## Homo sapiens Q9NXW1 – Translationally-controlled tumor protein

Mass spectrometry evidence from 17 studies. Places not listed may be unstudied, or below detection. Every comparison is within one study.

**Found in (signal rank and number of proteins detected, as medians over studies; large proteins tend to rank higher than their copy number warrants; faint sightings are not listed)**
SEM cells	rank 590 of 8100 (1 study)
MAST109 cells	rank 1100 of 8700 (1 study)
Mast97 cells	rank 1200 of 8700 (1 study)
pancreas	rank 690 of 2600 (2 studies, 690 to 700)
KCNR cells	rank 1500 of 8700 (1 study)
GAMG cells	rank 1400 of 7000 (2 studies, 650 to 2200)
colon organoids	rank 900 of 2800 (2 studies, 630 to 1200)
organotypic epidermis	rank 1600 of 6700 (1 study)
colon mucosa	rank 1300 of 3100 (2 studies, 1200 to 1300)
TIG-3 cells	rank 2100 of 6700 (1 study)
kidney organoids	rank 1600 of 4200 (1 study)
colon	rank 1600 of 3500 (2 studies, 850 to 2300)
LM2 cells	rank 2300 of 7400 (1 study)
LNCaP cells	rank 3100 of 6300 (1 study)

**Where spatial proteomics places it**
stress granule	HEK293 cells

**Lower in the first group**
formalin-fixed paraffin-embedded pancreas tissue from people | acinar cell carcinoma vs normal | 2.8x (n=9)
formalin-fixed paraffin-embedded pancreas tissue from people | pancreatoblastoma vs normal | 1.9x (n=9)
formalin-fixed paraffin-embedded pancreas tissue from people | pancreatic ductal adenocarcinoma vs normal | 2x (n=9)